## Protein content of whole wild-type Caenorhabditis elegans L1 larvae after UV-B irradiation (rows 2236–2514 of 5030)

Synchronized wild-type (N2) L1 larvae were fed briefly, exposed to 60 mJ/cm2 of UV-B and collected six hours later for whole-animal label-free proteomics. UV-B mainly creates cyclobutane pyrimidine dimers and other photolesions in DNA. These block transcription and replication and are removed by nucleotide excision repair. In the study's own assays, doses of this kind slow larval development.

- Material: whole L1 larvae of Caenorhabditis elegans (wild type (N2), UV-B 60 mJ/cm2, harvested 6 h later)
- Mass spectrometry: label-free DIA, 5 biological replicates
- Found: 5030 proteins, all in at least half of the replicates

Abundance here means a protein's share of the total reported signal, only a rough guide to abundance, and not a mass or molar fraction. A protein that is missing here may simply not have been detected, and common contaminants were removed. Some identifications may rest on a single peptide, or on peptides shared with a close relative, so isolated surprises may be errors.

| rank | gene | protein id | protein | share (ppm) |
| --- | --- | --- | --- | --- |
| 2236 | CELE_F49B2.6 | G5EGH4 | Aminopeptidase | 57 |
| 2237 | CELE_F41D9.2 | A8WFM5 | DOMON domain-containing protein | 57 |
| 2238 | coq-3 | O18235 | Ubiquinone biosynthesis O-methyltransferase, mitochondrial | 57 |
| 2239 | pqn-89 | Q9N2X8 | Prion-like-(Q/N-rich)-domain-bearing protein | 57 |
| 2240 | CELE_Y54E10BR.4 | Q9N3D3 | RNA-binding protein NOB1 | 57 |
| 2241 | CELE_F17A9.5 | O16215 | NADH:flavin oxidoreductase/NADH oxidase N-terminal domain-containing protein | 57 |
| 2242 | CELE_F10E7.6 | Q19303 | Uncharacterized protein | 57 |
| 2243 | CELE_R08E3.2 | Q21849 | Uncharacterized protein | 57 |
| 2244 | fbxa-3 | O76638 | F-box A protein | 57 |
| 2245 | B0395.3 | Q17499 | Choline/carnitine acyltransferase domain-containing protein | 57 |
| 2246 | CELE_Y39A3CL.1 | Q9N412 | Minor tail protein | 57 |
| 2247 | CELE_F36F2.1 | O62234 | Actin-binding Rho-activating protein | 57 |
| 2248 | CELE_Y23H5B.6 | Q9N478 | RNA helicase | 57 |
| 2249 | CELE_F48C1.5 | O01571 | DET1- and DDB1-associated protein 1 | 57 |
| 2250 | col-10 | Q17460 | Cuticle collagen 10 | 57 |
| 2251 | C55A6.6 | O17721 | DeHydrogenases, Short chain | 56 |
| 2252 | exos-4.2 | Q9N4P9 | EXOSome (Multiexonuclease complex) component | 56 |
| 2253 | CELE_ZC412.3 | A0A1C3NSL5 | Abnormal cell migration protein 18-like fibronectin type I domain-containing protein | 56 |
| 2254 | far-8 | Q21152 | Fatty Acid/Retinol binding protein | 56 |
| 2255 | CELE_F25B4.8 | Q8MNR9 | CENP-V/GFA domain-containing protein | 56 |
| 2256 | tin-9.2 | Q9Y0V2 | Mitochondrial import inner membrane translocase subunit Tim10B | 56 |
| 2257 | CELE_Y39B6A.5 | Q9NET2 | Secreted protein | 56 |
| 2258 | cst-1 | Q9NB31 | Serine/threonine-protein kinase cst-1 | 56 |
| 2259 | C11H1.9 | Q5WRP2 | CRAL-TRIO domain-containing protein | 56 |
| 2260 | plx-1 | Q3V5K0 | Sema domain-containing protein | 56 |
| 2261 | CELE_E04F6.4 | Q19056 | PLD phosphodiesterase domain-containing protein | 56 |
| 2262 | CELE_T23F4.2 | A0A0S4XR68 | Uncharacterized protein | 56 |
| 2263 | ntl-3 | G5EFX8 | NOT-Like (Yeast CCR4/NOT complex component) | 56 |
| 2264 | C01G5.5 | Q17568 | NADP-dependent oxidoreductase domain-containing protein | 56 |
| 2265 | sel-1 | G5EFG0 | S5 DRBM domain-containing protein | 56 |
| 2266 | tyms-1 | Q9N588 | Thymidylate synthase | 56 |
| 2267 | pcp-2 | G5EFJ8 | Prolyl Carboxy Peptidase like | 56 |
| 2268 | CELE_K03B4.1 | Q21174 | Seryl-tRNA synthetase | 56 |
| 2269 | CELE_F23F1.4 | O17065 | DUF7753 domain-containing protein | 56 |
| 2270 | B0495.8 | G8JXY3 | LUC7 related splicing factor homolog | 56 |
| 2271 | C15F1.1 | Q9N5X8 | Uncharacterized protein | 56 |
| 2272 | dnj-14 | Q21162 | DNaJ domain (Prokaryotic heat shock protein) | 56 |
| 2273 | memo-1 | Q22915 | Protein memo-1 homolog | 56 |
| 2274 | CELE_Y53C10A.6 | A5HWA4 | Uncharacterized protein | 56 |
| 2275 | phip-1 | P90861 | Protein HIstidine Phosphatase | 56 |
| 2276 | CELE_Y40B1A.3 | E1NZ12 | WW domain-containing protein | 56 |
| 2277 | mrp-4 | G5EFP3 | Multidrug resistance-associated protein 1 | 55 |
| 2278 | moc-1 | G5EGH2 | MOlybdenum Cofactor biosynthesis | 55 |
| 2279 | CELE_F46B6.6 | Q20447 | Tr-type G domain-containing protein | 55 |
| 2280 | tag-232 | Q95QA3 | Phosphofurin acidic cluster sorting protein 2 | 55 |
| 2281 | CELE_F56A11.5 | O44517 | MOSC domain-containing protein | 55 |
| 2282 | gln-1 | Q95YD1 | GLutamiNe synthetase (Glutamate-ammonia ligase) | 55 |
| 2283 | cpsf-3 | Q95PY8 | Cleavage and Polyadenylation Specificity Factor | 55 |
| 2284 | algn-2 | Q19265 | Asparagine Linked Glycosylation (ALG) homolog, Nematode | 55 |
| 2285 | dnj-9 | P91243 | DNaJ domain (Prokaryotic heat shock protein) | 55 |
| 2286 | apm-1 | O01755 | AdaPtin, Mu/medium chain (Clathrin associated complex) | 55 |
| 2287 | CELE_D1054.8 | Q18946 | DeHydrogenases, Short chain | 55 |
| 2288 | C18D11.3 | Q9XTZ3 | Fcf2 domain-containing protein | 55 |
| 2289 | CELE_ZK1055.6 | H2KZM0 | Protein F37C4.5 | 55 |
| 2290 | tpxl-1 | G5EDE7 | TPX2 (Targeting Protein for Xenopus Klp2)-Like | 55 |
| 2291 | CELE_F19B10.13 | C7IVQ9 | Transposase | 55 |
| 2292 | skih-2 | Q19103 | SKI (Yeast SuperKIller) Helicase homolog | 55 |
| 2293 | yif-1 | Q2PJ77 | YIP1-Interacting Factor homolog | 55 |
| 2294 | ari-1.1 | O01965 | E3 ubiquitin-protein ligase ari-1.1 | 55 |
| 2295 | CELE_Y48E1C.4 | Q8I0Z3 | SnoaL-like domain-containing protein | 55 |
| 2296 | CELE_F55G11.8 | Q9XUD6 | CUB-like domain-containing protein | 55 |
| 2297 | sly-1 | Q20364 | SLY1 homolog | 54 |
| 2298 | pqn-80 | C7IVS5 | Prion-like-(Q/N-rich)-domain-bearing protein | 54 |
| 2299 | col-117 | G5EDG6 | COLlagen | 54 |
| 2300 | nsy-1 | Q21029 | Mitogen-activated protein kinase kinase kinase nsy-1 | 54 |
| 2301 | trpp-4 | Q20100 | TRansport Protein Particle | 54 |
| 2302 | cpsf-4 | Q7YTG9 | Cleavage and Polyadenylation Specificity Factor | 54 |
| 2303 | CELE_T06E4.12 | Q5FC67 | Intrinsically Disordered Protein, class C | 54 |
| 2304 | C09F5.1 | Q09231 | BRICHOS domain-containing protein C09F5.1 | 54 |
| 2305 | pde-12 | O18005 | PhosphoDiEsterase | 54 |
| 2306 | aip-1 | Q9XUW8 | Arsenite Inducible Protein | 54 |
| 2307 | C01G10.7 | Q93167 | Citramalyl-CoA lyase, mitochondrial | 54 |
| 2308 | C30H6.8 | Q9XVR3 | protein-disulfide reductase | 54 |
| 2309 | CELE_Y92H12A.4 | W6RQY9 | SOSS complex subunit A homolog | 54 |
| 2310 | xpd-1 | Q9N3L2 | XPD (Xeroderma Pigmentosum complementation group D) related | 54 |
| 2311 | C16A3.6 | Q18035 | Protein MAK16 homolog | 54 |
| 2312 | hum-1 | Q19901 | Heavy chain, Unconventional Myosin | 54 |
| 2313 | ugt-62 | Q21603 | UDP-glucuronosyltransferase | 54 |
| 2314 | CELE_F01D5.3 | Q9XVB4 | ShKT domain-containing protein | 54 |
| 2315 | CELE_R02D3.7 | O44505 | C2H2-type domain-containing protein | 54 |
| 2316 | smgl-1 | P90841 | Neuroblastoma-amplified sequence | 54 |
| 2317 | B0511.7 | O61817 | FHA domain-containing protein | 54 |
| 2318 | ttr-53 | Q22500 | TransThyretin-Related family domain | 54 |
| 2319 | ero-1 | Q7YTU4 | Endoplasmic reticulum oxidoreductin-1 | 54 |
| 2320 | irg-6 | H9G326 | Infection Response protein | 54 |
| 2321 | CELE_Y48G1C.8 | V6CL71 | OTU domain-containing protein | 54 |
| 2322 | CELE_ZK858.7 | Q94416 | tRNA (adenine(58)-N(1))-methyltransferase non-catalytic subunit TRM6 | 54 |
| 2323 | C18B12.6 | G5EEW1 | Endoplasmic reticulum-Golgi intermediate compartment protein 2 | 54 |
| 2324 | CELE_F53B3.3 | Q20712 | CLASP_N domain-containing protein | 54 |
| 2325 | CELE_W09D10.4 | O18183 | Protein phosphatase | 54 |
| 2326 | crn-3 | G5EBX6 | Exosome complex component 10 homolog | 54 |
| 2327 | cdr-1 | G5EE89 | CaDmium Responsive | 54 |
| 2328 | catp-3 | O16331 | Cation transporting ATPase | 54 |
| 2329 | kgb-1 | O44408 | GLH-binding kinase 1 | 54 |
| 2330 | unc-68 | B7WN66 | Ryanodine receptor | 54 |
| 2331 | rab-8 | G5EFC1 | RAB family | 53 |
| 2332 | CELE_ZK899.2 | Q23660 | Acyltransferase 3 domain-containing protein | 53 |
| 2333 | nlp-50 | Q20295 | Neuropeptide-Like Protein | 53 |
| 2334 | CELE_F56G4.4 | Q9XUY1 | U1-type domain-containing protein | 53 |
| 2335 | lst-4 | Q8I4E2 | Sorting nexin lst-4 | 53 |
| 2336 | CELE_F56B3.4 | H2L086 | RNA polymerase II-associated protein 1 N-terminal domain-containing protein | 53 |
| 2337 | CELE_Y17G7B.10 | Q9XXI5 | NAD kinase 2, mitochondrial | 53 |
| 2338 | CELE_Y48C3A.12 | Q9U290 | Serine-rich adhesin for platelets | 53 |
| 2339 | CELE_W06E11.1 | Q23206 | RNB domain-containing protein | 53 |
| 2340 | ipp-5 | Q17848 | Probable type I inositol 1,4,5-trisphosphate 5-phosphatase | 53 |
| 2341 | magu-4 | Q20398 | MAGUK family | 53 |
| 2342 | CELE_ZC21.3 | G4RUC0 | Prion-like-(Q/N-rich)-domain-bearing protein | 53 |
| 2343 | CELE_T19A5.1 | Q22554 | TPR_REGION domain-containing protein | 53 |
| 2344 | erp-1 | Q20005 | Endophilin-Related Protein | 53 |
| 2345 | scl-3 | G5EF50 | SCP-Like extracellular protein | 53 |
| 2346 | bpl-1 | Q9BI98 | Biotin Protein Ligase | 53 |
| 2347 | jph-1 | Q22667 | JunctoPHilin | 53 |
| 2348 | rsd-2 | D3YT78 | AF-9 ANC1 homology domain-containing protein | 53 |
| 2349 | asns-2 | Q21463 | Asparagine synthetase | 53 |
| 2350 | flp-21 | Q18234 | FMRFamide-like neuropeptide 21 | 53 |
| 2351 | CELE_K02F6.7 | O16628 | Tudor domain-containing protein | 53 |
| 2352 | era-1 | O45146 | Embryonic mRna (mRNA) Anterior | 53 |
| 2353 | pix-1 | Q21430 | PIX (PAK (p21-activated kinase) Interacting eXchange factor) homolog | 52 |
| 2354 | CELE_Y54G2A.10 | Q95XX7 | Gliding motility protein GldN | 52 |
| 2355 | CELE_T13H5.8 | Q95QB1 | Lipid scramblase CLPTM1L | 52 |
| 2356 | CELE_K09F6.13 | S6FN43 | Nuclear receptor domain-containing protein | 52 |
| 2357 | lmtr-5 | O17268 | Late endosomal/lysosomal adaptor, Mapk (MAPK) and mToR (MTOR) activator homolog | 52 |
| 2358 | CELE_R31.2 | Q22015 | ANK_REP_REGION domain-containing protein | 52 |
| 2359 | rpl-37.2 | P49622 | Large ribosomal subunit protein eL37 | 52 |
| 2360 | C15C7.4 | Q18010 | Activin_recp domain-containing protein | 52 |
| 2361 | let-504 | Q966L6 | NF-kappa-B-activating protein C-terminal domain-containing protein | 52 |
| 2362 | CELE_ZK154.1 | Q94312 | Apple domain-containing protein | 52 |
| 2363 | rbx-2 | P91404 | Yeast RBX (Ring finger protein) homolog | 52 |
| 2364 | CELE_Y71H2AM.2 | Q9BL29 | Phosphatidylinositol-4,5-bisphosphate 4-phosphatase | 52 |
| 2365 | CELE_Y54E5A.7 | Q9XWK4 | B30.2/SPRY domain-containing protein | 52 |
| 2366 | CELE_T28A11.16 | P91512 | T20D4.11-like domain-containing protein | 52 |
| 2367 | cid-1 | Q09409 | Caffeine Induced Death (S. pombe Cid) homolog | 52 |
| 2368 | ctsa-2 | O76725 | Carboxypeptidase | 52 |
| 2369 | CELE_R07E4.5 | Q21816 | VWFA domain-containing protein | 52 |
| 2370 | CELE_F25B4.5 | Q22961 | Pre-mRNA-processing factor 39 | 52 |
| 2371 | CELE_F29B9.5 | Q95Q57 | Thioredoxin domain-containing protein | 52 |
| 2372 | CELE_F19F10.3 | O01516 | DUF4440 domain-containing protein | 52 |
| 2373 | hmt-1 | G5EFD4 | Heavy metal tolerance factor 1 | 52 |
| 2374 | mrpl-14 | Q20430 | Mitochondrial Ribosomal Protein, Large | 52 |
| 2375 | gfat-2 | Q19699 | Glutamine-Fructose 6-phosphate AminoTransferase homolog | 52 |
| 2376 | CELE_F25F8.1 | P91272 | B box-type domain-containing protein | 52 |
| 2377 | CELE_ZK858.6 | B3WFW5 | Transmembrane 9 superfamily member | 51 |
| 2378 | glna-1 | H2L2H3 | GLutamiNAse | 51 |
| 2379 | far-3 | Q19478 | Fatty Acid/Retinol binding protein | 51 |
| 2380 | CELE_F33H1.4 | Q19991 | C2H2-type domain-containing protein | 51 |
| 2381 | sdpn-1 | Q09989 | SynDaPiN (Synaptic dynamin binding protein) homolog | 51 |
| 2382 | tftc-3 | Q95PV7 | Transcription Factor ThreeC subunit (GTF3C homolog) | 51 |
| 2383 | clec-51 | Q17450 | C-type LECtin | 51 |
| 2384 | CELE_T01H8.2 | Q93968 | Serine racemase | 51 |
| 2385 | mcm-2 | Q9XXI9 | DNA helicase | 51 |
| 2386 | CELE_T05C3.6 | H2KZ05 | PLD phosphodiesterase domain-containing protein | 51 |
| 2387 | ttr-44 | E3W741 | TransThyretin-Related family domain | 51 |
| 2388 | CELE_T02G6.1 | O62356 | Uncharacterized protein | 51 |
| 2389 | CELE_T06D8.9 | Q22254 | Store-operated calcium entry-associated regulatory factor | 51 |
| 2390 | mmab-1 | Q18218 | MethylMalonic Aciduria type B homolog | 51 |
| 2391 | Y62E10A.11 | Q9U1X4 | Putative guanine nucleotide exchange factor MSS4 homolog | 51 |
| 2392 | CELE_Y43F4A.3 | O45929 | Nanos-type domain-containing protein | 51 |
| 2393 | mrps-21 | Q9GYI2 | Mitochondrial Ribosomal Protein, Small | 51 |
| 2394 | CELE_F36A2.9 | P90862 | SGNH_hydro domain-containing protein | 51 |
| 2395 | CELE_W01A11.7 | Q23070 | DUF2382 domain-containing protein | 51 |
| 2396 | C53D6.7 | Q18813 | Galectin | 51 |
| 2397 | haf-3 | O17895 | HAlF transporter (PGP related) | 51 |
| 2398 | vacl-14 | Q21225 | VAC (Yeast VACuole morphology)-Like | 51 |
| 2399 | aakg-1 | A0A1I6CM90 | AMP-Activated protein Kinase Gamma subunit | 51 |
| 2400 | CELE_T05F1.11 | Q9XUQ9 | protein-disulfide reductase | 51 |
| 2401 | CELE_T24B8.7 | G5EG81 | Ubiquitin carboxyl-terminal hydrolase | 51 |
| 2402 | rsd-3 | Q18453 | ENTH domain-containing protein | 51 |
| 2403 | syd-9 | A0A5E4M3Q4 | Zinc finger protein syd-9 | 51 |
| 2404 | tbc-17 | Q9U2D8 | TBC (Tre-2/Bub2/Cdc16) domain family | 51 |
| 2405 | CELE_F53C11.1 | Q93765 | CUB-like domain-containing protein | 51 |
| 2406 | ptl-1 | O02592 | Microtubule-associated protein | 51 |
| 2407 | maea-1 | O18188 | MAEA (MAcrophage Erythroblast Attacher protein) homolog | 51 |
| 2408 | ugt-49 | Q17399 | UDP-glucuronosyltransferase | 51 |
| 2409 | CELE_K04F10.3 | O44769 | Endoplasmic reticulum-like protein | 51 |
| 2410 | snf-1 | O44752 | Sodium: Neurotransmitter symporter Family | 51 |
| 2411 | CELE_K04G7.1 | Q21234 | Integrase zinc-binding domain-containing protein | 51 |
| 2412 | CELE_F21C10.10 | Q19660 | 3-hydroxyacyl-CoA dehydrogenase NAD binding domain-containing protein | 51 |
| 2413 | CELE_Y43F8C.6 | H8ESF1 | Chromatin complexes subunit BAP18 | 51 |
| 2414 | CELE_R11G1.6 | Q7Z1P8 | C2 domain-containing protein | 51 |
| 2415 | CELE_F28C6.8 | Q93622 | Phosphatidylglycerophosphatase and protein-tyrosine phosphatase 1 | 51 |
| 2416 | vps-25 | Q9U354 | Related to yeast Vacuolar Protein Sorting factor | 51 |
| 2417 | CELE_F21C10.9 | Q19661 | N-acetyltransferase domain-containing protein | 50 |
| 2418 | CELE_K07C5.3 | Q21275 | PARP-type domain-containing protein | 50 |
| 2419 | CELE_Y73E7A.2 | Q9GUM5 | Protein BFR2 | 50 |
| 2420 | usp-48 | G5ECC7 | Ubiquitin carboxyl-terminal hydrolase usp-48 | 50 |
| 2421 | CELE_T03D8.6 | B5BM47 | Gamma-glutamyltranspeptidase 1 | 50 |
| 2422 | CELE_K01A11.2 | Q21069 | protein-histidine N-methyltransferase | 50 |
| 2423 | mbd-2 | G5ECR1 | Methyl-CpG BinDing protein | 50 |
| 2424 | pgp-9 | G5EG58 | P-GlycoProtein related | 50 |
| 2425 | CELE_Y62F5A.9 | Q8T3A5 | Uncharacterized protein | 50 |
| 2426 | CELE_F45H11.5 | Q95ZT5 | CHCH domain-containing protein | 50 |
| 2427 | bcmo-2 | Q9TXT9 | Beta-Carotene 15,15'-MonoOxygenase | 50 |
| 2428 | CELE_F02H6.2 | G5EFJ5 | DUF4200 domain-containing protein | 50 |
| 2429 | CELE_T16G1.9 | Q9U367 | EIF3k | 50 |
| 2430 | drap-1 | Q20237 | DRAP1 corepressor homolog | 50 |
| 2431 | osm-10 | Q22622 | Major sperm protein | 50 |
| 2432 | CELE_T14B4.1 | Q22484 | tRNA/rRNA methyltransferase SpoU type domain-containing protein | 50 |
| 2433 | mrp-1 | Q20943 | ABC-type glutathione-S-conjugate transporter | 50 |
| 2434 | CELE_F57C9.4 | H2KYD3 | C2H2-type domain-containing protein | 50 |
| 2435 | nstp-4 | O16658 | UDP-N-acetylglucosamine/UDP-N-acetylgalactosamine transporter nstp-4 | 50 |
| 2436 | coq-1 | P91093 | COenzyme Q (Ubiquinone) biosynthesis | 50 |
| 2437 | flad-1 | I2HAD4 | FLavin Adenine Dinucleotide synthetase | 50 |
| 2438 | CELE_T20D3.3 | Q565B4 | Cytochrome Oxidase Assembly subunits | 50 |
| 2439 | pqn-51 | O44625 | Prion-like-(Q/N-rich)-domain-bearing protein | 50 |
| 2440 | CELE_T04F3.4 | Q22159 | EF-hand domain-containing protein | 50 |
| 2441 | cyn-16 | Q9XXI7 | CYclophyliN | 50 |
| 2442 | CELE_ZK792.5 | Q23591 | Nucleolar protein 9 | 50 |
| 2443 | CELE_Y48B6A.13 | Q9U294 | Diphosphomevalonate decarboxylase | 49 |
| 2444 | fil-1 | Q22060 | Fasting Induced Lipase | 49 |
| 2445 | swd-2.1 | Q18404 | Set1 WD40 repeat protein homolog | 49 |
| 2446 | CELE_F37C4.6 | O61196 | Pyridine nucleotide-disulfide oxidoreductase domain-containing protein 2 | 49 |
| 2447 | CELE_F13H8.1 | Q65ZJ8 | Enhancer of polycomb-like protein | 49 |
| 2448 | CELE_Y43D4A.2 | Q9NF29 | glucuronosyltransferase | 49 |
| 2449 | CELE_K07A12.1 | P90919 | Nulp1-pending protein | 49 |
| 2450 | CELE_F35B12.3 | Q20013 | Prion-like-(Q/N-rich)-domain-bearing protein | 49 |
| 2451 | ego-2 | G5EBN5 | Enhancer of Glp-One (Glp-1) | 49 |
| 2452 | del-6 | Q8MPW0 | DEgenerin Like | 49 |
| 2453 | pgp-13 | Q19734 | P-GlycoProtein related | 49 |
| 2454 | kdin-1 | A0A061AL87 | KiDINs220 (Vertebrate scaffold protein) homolog | 49 |
| 2455 | ugt-9 | H2KZ88 | UDP-GlucuronosylTransferase | 49 |
| 2456 | mnat-1 | O17245 | MNAT (Menage a trois) TFIIH subunit | 49 |
| 2457 | nurf-1 | Q6BER5 | Nucleosome-remodeling factor subunit NURF301-like | 49 |
| 2458 | CELE_F47B8.8 | Q20521 | Aminopeptidase N-like N-terminal domain-containing protein | 49 |
| 2459 | CELE_Y41E3.7 | O62444 | Golgi resident protein GCP60 | 49 |
| 2460 | uri-1 | Q966M4 | URI (Unconventional prefoldin RPB5 Interactor) homolog | 49 |
| 2461 | CELE_Y62E10A.20 | Q2HQK3 | Tim44-like domain-containing protein | 49 |
| 2462 | grd-3 | Q9TYW7 | GRounDhog (Hedgehog-like family) | 49 |
| 2463 | fip-5 | Q20276 | Fungus-Induced Protein | 49 |
| 2464 | CELE_H20J04.4 | Q2WF63 | RNA helicase | 49 |
| 2465 | CELE_F54A3.2 | Q9N4J7 | TOG domain-containing protein | 49 |
| 2466 | CELE_K09E4.3 | Q9NAP7 | Arginine-hydroxylase NDUFAF5, mitochondrial | 49 |
| 2467 | CELE_T23G11.4 | Q9XVH9 | Hepatocellular carcinoma-associated antigen 59 | 49 |
| 2468 | CELE_F18E9.1 | Q19571 | ELM2 domain-containing protein | 49 |
| 2469 | dhs-1 | P91013 | DeHydrogenases, Short chain | 48 |
| 2470 | CELE_Y59A8B.25 | Q1RPT8 | DUF727 domain-containing protein | 48 |
| 2471 | dgk-2 | H2KYI9 | Diacylglycerol kinase | 48 |
| 2472 | acox-1.6 | Q93839 | Acyl-coenzyme A oxidase | 48 |
| 2473 | symk-1 | O16929 | SYMpleKin cleavage and polyadenylation factor | 48 |
| 2474 | CELE_Y119D3B.21 | Q95Y68 | Protein KRI1 homolog | 48 |
| 2475 | CELE_R02C2.7 | Q7KPV8 | DUF4440 domain-containing protein | 48 |
| 2476 | pdpr-1 | Q9U300 | Pyruvate Dehydrogenase Phosphatase Regulatory subunit | 48 |
| 2477 | CELE_Y57A10A.13 | Q9NA69 | 3'-5' exonuclease domain-containing protein | 48 |
| 2478 | twk-49 | Q966H2 | TWiK family of potassium channels | 48 |
| 2479 | K02D10.1 | P34492 | Putative NipSnap protein K02D10.1 | 48 |
| 2480 | CELE_Y53C12A.10 | B7WNB4 | tRNA-uridine aminocarboxypropyltransferase 1 | 48 |
| 2481 | ubh-3 | Q965V9 | Ubiquitin carboxyl-terminal hydrolase | 48 |
| 2482 | CELE_Y105C5A.8 | Q2HQL2 | DUF19 domain-containing protein | 48 |
| 2483 | xbx-6 | Q8MQ56 | X-BoX promoter element regulated | 48 |
| 2484 | C50D2.8 | Q8ITY5 | Luc7-like protein 3 | 48 |
| 2485 | CELE_T23B12.8 | A7DT38 | Putative glycoprotein hormone-beta5 | 48 |
| 2486 | hid-1 | Q7Z135 | High temperature-Induced Dauer formation | 48 |
| 2487 | C11D2.4 | O45069 | Queuosine 5'-phosphate N-glycosylase/hydrolase | 48 |
| 2488 | exc-9 | Q19641 | Cysteine-rich protein 1 | 48 |
| 2489 | cyp-33c8 | O02641 | CYtochrome P450 family | 48 |
| 2490 | dnj-22 | O17002 | DNaJ domain (Prokaryotic heat shock protein) | 48 |
| 2491 | aqp-7 | Q21473 | AQuaPorin or aquaglyceroporin related | 48 |
| 2492 | CELE_H20J04.6 | Q9N5M3 | Transmembrane protein 222 | 48 |
| 2493 | sut-1 | H2KYJ0 | SUppressor of Tau pathology | 48 |
| 2494 | CELE_D2013.6 | Q18966 | GRAM domain-containing protein | 48 |
| 2495 | CELE_W06B4.2 | Q23195 | N-acetyl-D-glucosamine kinase | 48 |
| 2496 | tag-280 | Q9U3J2 | Transmembrane protein | 48 |
| 2497 | CELE_F25H5.10 | B3WFX2 | Uncharacterized protein | 47 |
| 2498 | chil-10 | Q18607 | CHItinase-Like | 47 |
| 2499 | CELE_Y58A7A.5 | Q966A4 | Uncharacterized protein | 47 |
| 2500 | CELE_ZK863.8 | Q8I4A6 | UPAR/Ly6 domain-containing protein | 47 |
| 2501 | CELE_F54C8.4 | E1B6R1 | TYR_PHOSPHATASE_2 domain-containing protein | 47 |
| 2502 | unc-104 | P23678 | Kinesin-like protein unc-104 | 47 |
| 2503 | ubh-1 | Q9UAV3 | Ubiquitin carboxyl-terminal hydrolase | 47 |
| 2504 | mans-1 | P90787 | alpha-1,2-Mannosidase | 47 |
| 2505 | clec-57 | Q19229 | C-type LECtin | 47 |
| 2506 | CELE_Y60A3A.21 | Q8I4C1 | Conserved secreted protein | 47 |
| 2507 | rsbp-1 | Q9U379 | R-Seven Binding Protein (R7BP) homolog | 47 |
| 2508 | CELE_W10G11.19 | O44923 | DUF4105 domain-containing protein | 47 |
| 2509 | C12D12.1 | H2KYQ2 | IgGFc_binding domain-containing protein | 47 |
| 2510 | CELE_M04B2.4 | Q21504 | FAD-dependent oxidoreductase domain-containing protein 1 | 47 |
| 2511 | CELE_R05D11.5 | Q21737 | Transmembrane protein 208 | 47 |
| 2512 | apd-3 | Q95X88 | AP-3 complex subunit delta | 47 |
| 2513 | acl-2 | Q22267 | Putative 1-acyl-sn-glycerol-3-phosphate acyltransferase acl-2 | 47 |
| 2514 | mrpl-38 | Q9BL86 | Mitochondrial Ribosomal Protein, Large | 47 |